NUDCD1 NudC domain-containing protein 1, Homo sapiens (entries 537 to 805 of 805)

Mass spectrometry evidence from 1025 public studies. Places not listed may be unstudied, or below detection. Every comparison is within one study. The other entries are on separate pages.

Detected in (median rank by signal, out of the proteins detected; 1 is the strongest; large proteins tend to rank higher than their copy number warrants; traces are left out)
* KCNR cells: rank 3200 of 8700 (1 study)
* H1792 cells: rank 1900 of 2900 (1 study)
* astrocytes (Homo sapiens with Human immunodeficiency virus 1 with Severe acute respiratory syndrome coronavirus 2): rank 2600 of 5600 (1 study)
* cultured adipocytes: rank 2700 of 6000 (1 study)
* skin: rank 2300 of 4200 (4 studies, 1500 to 2400)
* Huh7 cells (Homo sapiens with SARS coronavirus): rank 2800 of 6500 (1 study)
* hepatocyte-like cells: rank 2000 of 3300 (1 study)
* JSQ-3 cells: rank 2000 of 3300 (1 study)
* iPSC-derived astrocytes: rank 2900 of 6900 (3 studies, 2100 to 3900)
* thymus: rank 2000 of 3100 (1 study)
* WPMY-1 cells: rank 2000 of 3100 (1 study)
* MAST109 cells: rank 3300 of 8700 (1 study)
* tear fluid: rank 1900 of 2900 (2 studies, 1600 to 2200)
* kidney organoids: rank 2100 of 3500 (1 study)
* dentate gyrus: rank 2500 of 4900 (1 study)
* induced hepatocytes: rank 2800 of 5900 (1 study)
* T-REx-293 cells: rank 3000 of 7100 (2 studies, 2400 to 3600)
* epithelial cells: rank 1900 of 2900 (1 study)
* blastocyst: rank 2800 of 5800 (1 study)
* glioma stem cells: rank 3100 of 7000 (3 studies, 2500 to 3100)
* liver: rank 2400 of 4500 (3 studies, 2000 to 2500)
* activated CD4+ T cells: rank 2100 of 3400 (1 study)
* meninges: rank 2100 of 3100 (1 study)
* Mast97 cells: rank 3500 of 8700 (1 study)
* endometrium: rank 2300 of 4000 (1 study)
* transplanted colon organoids: rank 2500 of 4700 (1 study)
* proximal tubular epithelial cells: rank 3000 of 6400 (1 study)
* DKFZ-BT66 cells: rank 2800 of 5700 (1 study)
* HGEK-16 gingival keratinocytes: rank 2100 of 3100 (1 study)
* RCC4 cells: rank 3000 of 6300 (1 study)
* esophagus: rank 2900 of 5900 (2 studies, 1700 to 4100)
* HK-2 cells: rank 2600 of 4600 (2 studies, 2100 to 3000)
* germinal vesicle oocytes: rank 2900 of 6000 (1 study)
* monocyte-derived mature dendritic cells (Homo sapiens with Human alphaherpesvirus 2): rank 2400 of 3900 (1 study)
* MD55A3 cells: rank 3300 of 7700 (1 study)
* synovial membrane: rank 3200 of 7000 (1 study)
* SW48 cells: rank 2200 of 3400 (1 study)
* 451Lu cells: rank 2400 of 4000 (1 study)
* myocardium: rank 3000 of 6000 (1 study)
* RH36 cells: rank 2500 of 4300 (1 study)
* PEO1 cells: rank 3000 of 6300 (1 study)
* brainstem organoids: rank 2100 of 3000 (1 study)
* NCI-H929 cells: rank 3500 of 8500 (1 study)
* anterior lens capsule: rank 2800 of 5500 (1 study)
* urothelial cells (Homo sapiens with BK polyomavirus): rank 3300 of 7500 (1 study)
* cardiac fibroblasts: rank 2400 of 3900 (1 study)
* soleus muscle: rank 2900 of 5800 (1 study)
* SW480 and SW620 cells: rank 2300 of 3700 (1 study)
* Huh7 cells (Homo sapiens with Severe acute respiratory syndrome coronavirus 2): rank 3000 of 5900 (2 studies, 2700 to 3200)
* 2-cell embryo: rank 3000 of 6100 (1 study)
* MM.1S cells: rank 3100 of 6400 (6 studies, 1700 to 3500)
* colon goblet cells: rank 3200 of 6800 (1 study)
* pancreas: rank 3100 of 6300 (2 studies, 2600 to 3600)
* OMM2.3 cells: rank 2200 of 3300 (1 study)
* left ventricle: rank 3200 of 6700 (2 studies, 3000 to 3300)
* induced regulatory T cells: rank 2300 of 3500 (1 study)
* telencephalic organoids: rank 3000 of 5900 (1 study)
* K029A cells: rank 3200 of 6600 (1 study)
* IMR-90 cells: rank 3400 of 7500 (1 study)
* colon mucosa: rank 2700 of 4600 (2 studies, 2600 to 2800)
* skin organoid epidermis: rank 3400 of 7100 (1 study)
* blood neutrophils: rank 2700 of 4400 (2 studies, 2600 to 2700)
* nasal epithelium ALI culture (Homo sapiens with Severe acute respiratory syndrome coronavirus 2): rank 2700 of 4300 (1 study)
* nasal epithelium ALI culture: rank 2700 of 4300 (1 study)
* urothelial cells: rank 3600 of 7500 (1 study)
* microglia: rank 3500 of 7200 (1 study)
* valve interstitial cells: rank 3600 of 7600 (1 study)
* breast: rank 3400 of 6600 (2 studies, 1600 to 5100)
* brainstem: rank 2600 of 4000 (1 study)
* HSMM-C3 cells: rank 2700 of 4100 (1 study)
* mature monocyte-derived dendritic cells (Homo sapiens with human herpesvirus 1): rank 2600 of 3800 (1 study)
* iPSC-derived dopaminergic neurons: rank 4000 of 8800 (1 study)
* oral squamous cell carcinoma: rank 2900 of 4600 (1 study)
* hippocampal graft (Homo sapiens with Mus musculus): rank 3700 of 7600 (1 study)
* colon: rank 3000 of 4800 (3 studies, 2000 to 3100)
* double-positive cells: rank 3300 of 5800 (1 study)
* neurons: rank 3300 of 5800 (1 study)
* intestinal organoid monolayers (Homo sapiens with microbial community): rank 3500 of 6300 (1 study)
* bone marrow mesenchymal stromal cells: rank 3300 of 5800 (1 study)
* pancreatic neuroendocrine neoplasm: rank 3700 of 7000 (1 study)
* neutrophils: rank 3200 of 5000 (1 study)
* SK-MEL-239 cells: rank 3100 of 4700 (1 study)
* lung microvascular endothelial cells: rank 3100 of 4600 (1 study)
* peripheral blood mononuclear cells: rank 3500 of 6100 (4 studies, 2200 to 4100)
* cerebral cortex: rank 3400 of 5600 (3 studies, 2100 to 3700)
* Huh7 xenograft tumor (Homo sapiens with Mus musculus): rank 3100 of 4400 (1 study)
* thoracic aorta: rank 3800 of 6800 (1 study)
* iPSC-derived cardioids: rank 3200 of 4600 (1 study)
* kidney cortex: rank 3700 of 6200 (1 study)
* N/TERT-1 keratinocytes: rank 3900 of 6900 (1 study)
* iPSC-derived macrophages: rank 4500 of 9100 (1 study)
* tonsil: rank 3400 of 5000 (1 study)
* CA1 region of hippocampus: rank 3500 of 5300 (1 study)
* hippocampus: rank 3500 of 5300 (1 study)
* jejunal mucosa: rank 3900 of 6400 (1 study)
* white matter: rank 4100 of 6900 (1 study)
* brain: rank 3500 of 5100 (3 studies, 2300 to 3800)
* jejunal enterocytes: rank 4000 of 6200 (1 study)
* synovial fibroblasts: rank 4000 of 6000 (1 study)
* liver spheroids: rank 4100 of 5900 (1 study)
* skin tumor: rank 4500 of 6500 (1 study)
* Huh7 cells (Homo sapiens with MERS coronavirus): rank 4800 of 6900 (1 study)

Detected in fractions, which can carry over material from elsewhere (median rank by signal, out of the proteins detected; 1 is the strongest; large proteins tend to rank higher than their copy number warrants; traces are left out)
* MDA-MB-231 cells, sheddome supernatant: rank 230 of 2100 (1 study)
* Man-13 embryonic stem cells, culture medium: rank 330 of 2300 (1 study)
* fibroblasts, cytosol (Homo sapiens with Murine respirovirus): rank 540 of 5900 (1 study)
* HCT116 cells, cytoplasm: rank 370 of 2700 (1 study)
* fibroblasts, cytosol: rank 630 of 6100 (1 study)
* MDA-MB-231 cells, cytosol: rank 530 of 4200 (1 study)
* MHCC97L cells, extracellular vesicles: rank 350 of 1500 (1 study)
* RKO cells, culture medium: rank 470 of 2200 (1 study)
* MDA-MB-231 cells, culture medium: rank 550 of 2500 (2 studies, 540 to 560)
* MEG-01 cells, secretome: rank 630 of 2300 (1 study)
* MCF7 cells, extracellular vesicles: rank 710 of 2600 (1 study)
* U2OS cells, nucleus: rank 790 of 3100 (1 study)
* LS1034 cells, culture medium: rank 1300 of 5700 (1 study)
* HEK293 cells, soluble fraction: rank 1100 of 4300 (1 study)
* pancreatic cancer cell lines, culture medium: rank 1100 of 4100 (1 study)
* BLaER1 cells, chromatin: rank 1400 of 4800 (1 study)
* IMR-90 cells, soluble fraction: rank 1900 of 7100 (1 study)
* A549 cells, late endosomes (Homo sapiens with Influenza A virus): rank 2100 of 7200 (1 study)

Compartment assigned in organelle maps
* cytosol: U2OS cells, HEK293 cells, SGBS adipocytes, SGBS preadipocytes, iNeurons, iPSC-CMs, CFBE41o- cells, A549 cells

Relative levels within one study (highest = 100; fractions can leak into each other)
* pleura cancer cell lines 100, thyroid cancer cells 85, kidney cancer cell lines 71, breast cancer cell lines 65, down to prostate cancer cell lines 36
* HCC2157 cells 100, MDA-MB-231 cells 95, BT-549 cells 86, HCC1599 cells 75, down to MDA-MB-453 cells 52
* liver sinusoidal endothelial cells 100, hepatic stellate cells 47, Kupffer cells 27, hepatocytes 7
* RKO cells 100, induced pluripotent stem cells 37, HT-29 cells 29
* KG-1 cells 100, MOLM-13 cells 91, ME-1 cells 65, KG-1a cells 65, down to NB4 cells 20
* embryonic stem cells 100, 2102Ep cells 51, foreskin fibroblasts 5
* SK-N-AS cells 100, Jurkat cells 86, CAL-33 cells 80, HEK293T cells 44
* HCT116 cells 100, U2OS cells 82, RPE1 cells 53, HEK293T cells 41
* HepG2 cells 100, HuH-1 cells 60, PH5CH hepatocytes 56, SNU-182 cells 25, down to SNU-387 cells 6
* LPS141 cells 100, MCF7 cells 95, SK-MEL-2 cells 83, A431 cells 83, down to NCI-H1975 cells 45
* HPAC cells 100, PANC-1 cells 92, SW1990 cells 89, Panc 10.05 cells 82, down to MIA PaCa-2 cells 18
* HepG2 cells 100, HuH-1 cells 60, PH5CH cells 56, PH5CM-LTb1 cells 26, down to SNU-387 cells 6
* NCI-H1437 cells culture medium 100, NCI-H23 cells culture medium 83, NCI-H1975 cells culture medium 48
* KURAMOCHI cells 100, NIH:OVCAR-3 cells 72, JHOC-5 cells 71, ES-2 cells 66, down to OVSAHO cells 34
* fractions of neural stem cells: cytosol 100, whole 83, nucleus 20
* BT-549 cells 100, MDA-MB-231 cells 75, MCF10A cells 39
* fractions of MDA-MB-231 cells: small extracellular vesicles 100, blebbisomes 81, motile vesicles 77, large extracellular vesicles 46

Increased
* human A1847 ovarian cancer cells | dBET6-resistant vs parental | 1.5-fold (n=4)
* BRAF-inhibitor-resistant human A375R melanoma cells selected with PLX4032 vs human A375 melanoma cells | BRAF-inhibitor-resistant A375R vs parental A375, both DMSO-treated | 1.7-fold (n=4)
* human A549 lung epithelial cells carrying an ISG15-promoter Renilla reporter (AIR cells) | IFN-beta deltaS13 10x vs mock | 1.6-fold (n=3)
* primary B cells isolated from human peripheral blood and cultured | EBV infection (2 days) vs uninfected | 1.4-fold (n=3)
* primary B cells isolated from human peripheral blood and cultured | EBV infection (4 days) vs uninfected | 1.5-fold (n=3)
* surgically resected breast tissue from patients with triple-negative breast cancer | triple-negative breast tumor vs matched adjacent non-tumor tissue | 1.5-fold (n=9)
* human BT-549 breast cancer cells vs human MCF-10A breast epithelial cells | BT-549 triple-negative breast cancer cells vs non-tumorigenic MCF-10A cells | 2.6-fold (n=9)
* human C3A hepatocellular carcinoma cells | 3D culture vs 2D culture | 1.6-fold (n=3)
* human Calu-3 cells | SARS-CoV-2 infection (24 h) vs mock | 1.5-fold (n=3)
* colon tissue from colorectal cancer patients | colorectal cancer tumor vs adjacent normal tissue | 2.7-fold (n=45)
* colorectal cancer patient-derived organoid cells expanded in culture | interferon gamma (600 ng/ml, 48 h) vs DMSO vehicle control | 1.5-fold (n=3)
* colorectal carcinoma tissue vs colorectal adenoma tissue | colorectal cancer vs adenoma | 1.8-fold (n=30)
* pan-cytokeratin-positive keratinocytes laser-microdissected from FFPE skin biopsies of people | toxic epidermal necrolysis vs healthy skin | 1.7-fold (n=5)
* laser-microdissected epithelial cells from human fallopian tube lesions and high-grade serous carcinoma | invasive carcinoma vs FOXJ1-negative epithelium | 2.3-fold (n=6)
* patient-derived GNS166 glioma stem cells cultured as adherent neural stem cell cultures | 5 µM FRB44 vs untreated | 1.7-fold (n=4)
* patient-derived GNS166 glioma stem cells cultured as adherent neural stem cell cultures | 5 µM FRB56 vs untreated | 1.7-fold (n=4)
* human HAP1 cells | USP18 knockout vs wild type, both treated with IFN | 1.8-fold (n=3)
* human HAP1 cells | IFNα2a vs untreated, in USP18 knockout | 1.9-fold (n=3)
* crude chromatin fraction of human HEK293 cells | heat shock vs control | 3.6-fold (n=3)
* crude chromatin fraction of human HEK293 cells | heat shock followed by recovery vs control | 3.1-fold (n=3)
* human HEK293T cells | cysteine-free medium vs complete medium (24 h) | 1.6-fold (n=4)
* human HEK293T cells | MG132 vs DMSO in cysteine-free medium | 1.8-fold (n=4)
* human Hep3B hepatoma cells with endogenous PNPLA3 (HiBiT-tagged) | PNPLA3-I148M vs wild-type PNPLA3 | 1.4-fold (n=8)
* human Hep3B hepatoma cells with endogenous PNPLA3 (HiBiT-tagged) | PNPLA3-I148M vs wild-type PNPLA3, both treated with oleic acid for 16 h | 1.5-fold (n=8)
* human induced pluripotent stem cells 201B7 vs human dermal fibroblasts HDF1388 in culture | iPSC 201B7 vs parental dermal fibroblasts | 2.1-fold (n=3)
* small extracellular vesicles from the supernatant of human iPSC-derived astrocytes | JC polyomavirus infection (day 28) vs mock infection | quantified only in JCPyV D28 (n=4)
* human K029A melanoma cells | chronic BRAF-inhibitor resistant vs parental, both DMSO-treated | 1.9-fold (n=3)
* liver tissue from patients with hepatocellular carcinoma | hepatocellular carcinoma tumor vs adjacent non-tumor tissue | 6.1-fold (n=124)
* formalin-fixed paraffin-embedded liver tissue from patients with hepatocellular carcinoma | lymphocyte-rich hepatocellular carcinoma vs adjacent normal tissue | 2.4-fold (n=13)
* immune cell-depleted cell pellets (tumor, hepatocyte and stromal cells) from liver tissue of patients with hepatocellular carcinoma | hepatocellular carcinoma tumor vs adjacent non-tumorous liver | 1.7-fold (n=29)
* human MDA-MB-231 breast cancer cells | Melbourne Medium vs conventional DMEM, both in 2D culture | 1.5-fold (n=4)
* human MDA-MB-231 breast cancer cells vs human MCF-10A breast epithelial cells | MDA-MB-231 triple-negative breast cancer cells vs non-tumorigenic MCF-10A cells | 1.9-fold (n=9)
* human induced pluripotent stem cell-derived retinal pigment epithelium monolayers | 48 h after enzymatic dissociation vs undissociated monolayer | 1.4-fold (n=3)
* in vitro stimulated primary human T cells | chronic vs acute stimulation at day 8 | 1.6-fold (n=3)
* human THP-1 monocytic cells | 40 nM bis-HTE-dd-cGAMP for 18 h vs untreated | 2.1-fold (n=4)
* serum-free conditioned medium from PMA-differentiated human THP-1 macrophages | M1 polarisation (IFN-γ and LPS) vs unpolarised M0 | 1.6-fold (n=3)

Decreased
* human ASC/TERT1 adipose-derived mesenchymal stem cells carrying a control shRNA vector | osteogenic induction for 14 days vs growth medium (day 0), control shRNA cells | 1.6-fold (n=3)
* human cerebral organoids derived from stem cells | day 25 vs day 0 of differentiation | 1.3-fold (n=4)
* human cerebral organoids derived from stem cells | day 43 vs day 0 of differentiation | 1.4-fold (n=4)
* human cerebral organoids derived from stem cells | day 70 vs day 0 of differentiation | 1.5-fold (n=4)
* human cerebral organoids derived from stem cells | day 120 vs day 0 of differentiation | 1.5-fold (n=4)
* 10-week cortical organoids differentiated from human induced pluripotent stem cells vs human induced pluripotent stem cells (UCLiOO017-A-1 line) | cortical organoids (IDMA medium) vs undifferentiated iPSCs | 2.6-fold (n=3)
* 10-week cortical organoids differentiated from human induced pluripotent stem cells vs human induced pluripotent stem cells (UCLiOO017-A-1 line) | cortical organoids (BrainPhys medium) vs undifferentiated iPSCs | 2.4-fold (n=3)
* cultured human cells | FBL knockdown vs scrambled control, 48 h | 1.4-fold (n=3)
* cultured human cells | STM METTL3 inhibitor vs DMSO | 1.4-fold (n=4)
* normal human dermal fibroblasts cultured in vitro | conversion into adipocyte-like cells vs non-converted fibroblasts | 4.2-fold (n=6)
* human neocortex-derived neuroepithelial stem cell cultures | 60 days of differentiation vs undifferentiated stem cells | 5.1-fold (n=3)
* human neocortex-derived neuroepithelial stem cell cultures | 90 days of differentiation vs undifferentiated stem cells | 4.7-fold (n=3)
* human neocortex-derived neuroepithelial stem cell cultures | 120 days of differentiation vs undifferentiated stem cells | 4-fold (n=2)
* embryoid bodies differentiated from human hi12 iPSCs vs human hi12 induced pluripotent stem cells | embryoid bodies vs iPSCs | 1.3-fold (n=3)
* human HCT116 colorectal cancer cells | CSC-enriched spheroids in serum-free 3D culture vs adherent parental cells in serum-containing medium | 2.8-fold (n=3)
* human induced pluripotent stem cells undergoing hepatogenic differentiation | day 12 of hepatogenic differentiation vs day 0 undifferentiated | 4-fold (n=4)
* human induced pluripotent stem cells undergoing hepatogenic differentiation | day 12 of HC3X differentiation vs day 0 undifferentiated | 5-fold (n=4)
* human induced pluripotent stem cells undergoing hepatogenic differentiation | day 20 of HC3X differentiation vs day 0 undifferentiated | 4.3-fold (n=4)
* human HFFF-TERT fibroblasts | MG132 (from 2 h after infection) vs no MG132, in vaccinia virus infection at 12 h | 1.3-fold (n=3)
* human hTERT RPE-1 retinal pigment epithelial cells | ionizing radiation-induced senescence vs proliferating cells | 1.5-fold (n=4)
* human hiPSC-derived Ngn2-induced neurons vs human hiPSCs | Ngn2-induced neurons (18 days) vs hiPSCs | 3.4-fold (n=2)
* H9 human embryonic stem cells differentiating into induced neurons by NGN2 induction | day 6 vs day 0 of neuronal differentiation | 1.5-fold (n=2)
* H9 human embryonic stem cells differentiating into induced neurons by NGN2 induction | day 8 vs day 0 of neuronal differentiation | 1.7-fold (n=2)
* H9 human embryonic stem cells differentiating into induced neurons by NGN2 induction | day 10 vs day 0 of neuronal differentiation | 2-fold (n=2)
* H9 human embryonic stem cells differentiating into induced neurons by NGN2 induction | day 12 vs day 0 of neuronal differentiation | 1.9-fold (n=2)
* day-12 induced neurons derived from human H9 embryonic stem cells | ATG12 knockout vs wild type | 1.5-fold (n=3)
* human iPSC-derived NGN2-induced glial-free excitatory neurons (igNeurons) differentiated from iPSCs | 9 days of differentiation vs undifferentiated iPSCs | 2.4-fold (n=3)
* human iPSC-derived NGN2-induced glial-free excitatory neurons (igNeurons) differentiated from iPSCs | day 40 neurons vs undifferentiated iPSCs | 2.2-fold (n=3)
* human iPSC-derived cells carrying doxycycline-inducible NGN2, cultured feeder-free | day 14 of neuronal induction vs undifferentiated iPSCs | 1.8-fold (n=3)
* human iPSC-derived cardiomyocytes | day 60 vs day 5 of maturation, wild type | 2.4-fold (n=3)
* human induced pluripotent stem cells differentiated into keratinocytes in culture | day 17 of differentiation vs day 0 | 1.6-fold (n=5)
* human KOLF2.1J iPSCs differentiated into neurons in culture | day 10 of neuronal differentiation vs undifferentiated iPSCs | 1.7-fold (n=5)
* human KOLF2.1J iPSCs differentiated into neurons in culture | day 14 of neuronal differentiation vs undifferentiated iPSCs | 2.2-fold (n=5)
* human KOLF2.1J iPSCs differentiated into neurons in culture | day 21 of neuronal differentiation vs undifferentiated iPSCs | 2.5-fold (n=5)
* human KOLF2.1J iPSCs differentiated into neurons in culture | day 28 of neuronal differentiation vs undifferentiated iPSCs | 2.1-fold (n=5)
* human NGN3-inducible iPSC-derived neurons (NGN3m line) differentiated in culture | day 5 vs day 0 of doxycycline-induced NGN3 differentiation | 2.2-fold (n=3)
* human NGN3-inducible iPSC-derived neurons (NGN3m line) differentiated in culture | day 5 vs day 3 of doxycycline-induced NGN3 differentiation | 1.9-fold (n=3)
* human Ff-I01 iPSCs differentiated into hepatocyte-like cells in 2D culture | day 7 of differentiation vs day 0 iPSCs | 2.6-fold (n=3)
* human Ff-I01 iPSCs differentiated into hepatocyte-like cells in 2D culture | day 9 of differentiation vs day 0 iPSCs | 2.9-fold (n=3)
* human Ff-I01 iPSCs differentiated into hepatocyte-like cells in 2D culture | day 11 of differentiation vs day 0 iPSCs | 3.2-fold (n=3)
* human Ff-I01 iPSCs differentiated into hepatocyte-like cells in 2D culture | day 13 of differentiation vs day 0 iPSCs | 3.9-fold (n=3); this study has 2 more such comparisons
* human jejunal enteroids derived from adult stem cells | apical-out suspension culture vs Matrigel culture, both in differentiation medium for 6 days | 1.7-fold (n=4)
* immortalized human KM155C25 skeletal muscle satellite cells | differentiation day 2 (48 h) vs proliferating myoblasts (day -1) | 1.3-fold (n=3)
* immortalized human KM155C25 skeletal muscle satellite cells | differentiation day 3 (72 h) vs proliferating myoblasts (day -1) | 1.4-fold (n=3)
* immortalized human KM155C25 skeletal muscle satellite cells | differentiation day 4 (96 h) vs proliferating myoblasts (day -1) | 1.5-fold (n=3)
* human LNCaP prostate cancer cells vs human RWPE-1 benign prostate epithelial cells | LNCaP prostate cancer cells vs benign RWPE-1 cells, both in MEM | 1.8-fold (n=3)
* human LUHMES cells differentiated towards neurons in culture | day 15 of differentiation vs day 0, wild type | 1.7-fold (n=3)
* human MDA-MB-231 breast cancer cells | palbociclib (7 days) vs DMSO, in serum-containing medium | 1.4-fold (n=2)
* human MDA-MB-231 triple-negative breast cancer cells | radioresistant vs parental (radiosensitive) | 2.2-fold (n=3)
* 3D neural stem cell spheroids derived from human SBAD2 iPSCs by neural induction vs human SBAD2 induced pluripotent stem cells | day 21 neural stem cells vs day 0 iPSCs | 2-fold (n=5)
* human ReNcell neural stem cells differentiated into neurons | day 3 vs day 0 of neuronal induction, 2D culture | 1.5-fold (n=2)
* human ReNcell neural stem cells differentiated into neurons | day 8 vs day 0 of neuronal induction, 2D culture | 1.9-fold (n=2)
* human ReNcell neural stem cells differentiated into neurons | day 18 vs day 0 of neuronal induction, 2D culture | 1.7-fold (n=2)
* human ReNcell neural stem cells differentiated into neurons | day 18 vs day 0 of neuronal induction, 3D culture | 1.3-fold (n=2)
* human SH-SY5Y neuroblastoma cells | differentiated vs undifferentiated, wild type | 1.8-fold (n=3)
* human SH-SY5Y neuroblastoma cells | FT671 vs DMSO, undifferentiated | 1.5-fold (n=3)
* human SH-SY5Y neuroblastoma cells | retinoic acid in 10% FBS for 6 days vs undifferentiated | 1.7-fold (n=3)
* human SW620 colorectal cancer cells | oxaliplatin vs untreated, both with scramble siRNA | quantified only in siScramble (n=3)
* PMA-differentiated human THP-1 macrophages vs human THP-1 cells | PMA-differentiated M0 macrophages vs undifferentiated THP-1 monocytes | 1.6-fold (n=3)

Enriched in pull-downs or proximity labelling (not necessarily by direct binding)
* immunoprecipitates from cultured human cells carrying a control Renilla sgRNA | DHX15 pull-down vs control IgG | 370-fold (n=3)
* streptavidin pull-downs of biotinylated proteins from fixed human cultured cells | 45S rRNA FISH+ labeling vs control | 2.2-fold (n=3)
* streptavidin pull-downs of biotinylated nuclear proteins from human HCT116 cells | RBM42-APEX2 pull-down vs parental control without APEX2, untreated | quantified only in RBM42-APEX2 untreated (n=3)
* streptavidin pull-downs of biotinylated nuclear proteins from human HCT116 cells | RBM42-APEX2 pull-down vs parental control without APEX2, both etoposide-treated | quantified only in RBM42-APEX2 etoposide (n=3)
* GlcNAz click-chemistry pull-downs from human HEK293T cells | GlcNAz labeling vs no GlcNAz | 4.7-fold (n=3)
* anti-FLAG pull-downs from human HEK293T cells | FLAG-USP19 pull-down vs FLAG-MXRA8 pull-down | 4.6-fold (n=4)
* streptavidin pull-downs from human U2OS Flp-In T-REx cells expressing TurboID fusions, induced with tetracycline for 24 h | TurboID-TAp53β pull-down vs TurboID alone | quantified only in TAp53β (n=3)
* streptavidin pull-downs from human U2OS Flp-In T-REx cells expressing TurboID fusions, induced with tetracycline for 24 h | TurboID-Δ40p53α pull-down vs TurboID alone | quantified only in Δ40p53α (n=3)

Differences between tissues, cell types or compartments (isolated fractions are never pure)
* Homo sapiens | embryonal carcinoma cells vs foreskin fibroblasts | 9-fold higher (n=3)
* Homo sapiens | primary adipocytes vs stromal vascular fraction | 4-fold lower (n=7)
* archival FFPE triple-negative breast cancer tissue, laser-microdissected cellular neighborhoods | immune-enriched vs tumor-enriched cellular neighborhood | 1.7-fold lower (n=4)
* Homo sapiens CD4+ T cells | nucleus vs cytosol, resting cells | 2.9-fold lower (n=3)
* Homo sapiens CD4+ T cells | membrane/organelle fraction vs cytosol, resting cells | 1.5-fold lower (n=3)
* Homo sapiens | embryonic stem cells vs foreskin fibroblasts | 16-fold higher (n=3)
* Homo sapiens | fibroblasts vs embryonic stem cells | 1.7-fold lower (n=3)
* Homo sapiens | fibroblasts vs iPSCs | 1.5-fold lower (n=3)
* Homo sapiens | foreskin fibroblasts vs H9 embryonic stem cells | 1.3-fold higher (n=3)
* Homo sapiens | HCT116 vs HCT15 cells, both with BSA vehicle | 1.5-fold higher (n=6)
* Homo sapiens | hepatic stellate cells vs hepatocytes | 5.7-fold higher (n=3)
* Homo sapiens | hiPS cells vs HEK293 cells, both carrying inducible KRAB-dCas9 | 3.8-fold higher (n=3)
* Homo sapiens | KURAMOCHI vs OVSAHO cells | 2.8-fold higher (n=6)
* Homo sapiens | KURAMOCHI vs CAOV3 cells | 2.1-fold higher (n=6)
* Homo sapiens | liver sinusoidal endothelial cells vs hepatocytes | 12-fold higher (n=3)
* human neural stem cells | nucleus vs whole cell input | 3.6-fold lower (n=4)
* human neural stem cells | nucleus vs cytosol | 5-fold lower (n=4)
* Homo sapiens | hSYN1::dTomato+ neurons vs SOX2::EGFP+ progenitors at day 40 | 1.4-fold lower (n=3)
* Homo sapiens | RKO cells vs iPSCs | 2.6-fold higher (n=3)
* Homo sapiens trophectoderm stem cells | extruded nanovesicles vs whole cell lysate | 4.6-fold lower (n=5)

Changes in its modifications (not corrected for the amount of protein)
* S388 phosphorylation (Q96RS6): human DLD-1 cells | 10% serum (10 min) vs untreated | 2.6-fold higher (n=4)
* S388 phosphorylation (Q96RS6): human HCT116 cells | Salmonella infection (30 min) vs uninfected | 4.6-fold higher (n=3)
* S388 phosphorylation (Q96RS6): human HCT116 cells | Salmonella infection (2 h) vs uninfected | 2.4-fold higher (n=3)
* S388 phosphorylation (Q96RS6): human HCT116 cells | Salmonella infection for 2 h vs 30 min | 2-fold lower (n=3)
* S8 phosphorylation (Q96RS6): human cardiac myocytes (HCM) in culture | 10% serum (10 min) vs untreated | 2.3-fold lower (n=4)
* T387 phosphorylation (Q96RS6): human HCT116 cells | Salmonella infection (30 min) vs uninfected | 4.6-fold higher (n=3)
* T387 phosphorylation (Q96RS6): human HCT116 cells | Salmonella infection (2 h) vs uninfected | 2.4-fold higher (n=3)
* T387 phosphorylation (Q96RS6): human HCT116 cells | Salmonella infection for 2 h vs 30 min | 2-fold lower (n=3)